MGC142781 (Carnitine acetyltransferase), Bos taurus

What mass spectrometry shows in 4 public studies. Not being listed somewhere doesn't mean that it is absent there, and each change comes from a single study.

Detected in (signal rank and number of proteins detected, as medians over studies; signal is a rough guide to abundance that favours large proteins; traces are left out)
- skeletal muscle	rank 320 of 940 (1 study)
- oocytes	rank 440 of 840 (1 study)
- anterior pituitary	rank 1200 of 3800 (1 study)
- testis	rank 1700 of 4400 (1 study)